Title: alpha-2-macroglobulin isoform X2 (XP_020948035.1), Sus scrofa

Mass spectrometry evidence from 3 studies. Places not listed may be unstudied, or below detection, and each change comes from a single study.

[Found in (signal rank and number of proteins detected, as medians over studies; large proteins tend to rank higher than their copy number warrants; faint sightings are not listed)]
• mandibular alveolar bone: no. 19 of 400 (1 study)
• maxillary alveolar bone: no. 20 of 430 (1 study)
• triceps brachii muscle: no. 160 of 950 (1 study)
• heart: no. 190 of 1300 (2 studies, 140 to 230)
• skeletal muscle: no. 220 of 1800 (2 studies, 110 to 340)
• biceps femoris muscle: no. 220 of 910 (1 study)
• skeletal muscle (thigh): no. 310 of 1700 (1 study)
• skeletal muscle (upper arm): no. 300 of 1600 (1 study)

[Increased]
• DMD exon 52 deletion vs wild type, 4 months old — skeletal muscle of domestic pigs — 4.6x (n=4)